## ALDH2B2, Aldehyde dehydrogenase domain-containing protein in Glycine max

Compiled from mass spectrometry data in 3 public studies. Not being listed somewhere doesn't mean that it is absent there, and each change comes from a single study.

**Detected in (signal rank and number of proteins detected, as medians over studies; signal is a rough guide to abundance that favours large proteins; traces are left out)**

- tempeh (microbial community with Glycine max)	rank 460 of 1100 (1 study)
- leaf	rank 1300 of 7200 (1 study)
- seed	rank 1300 of 3500 (1 study)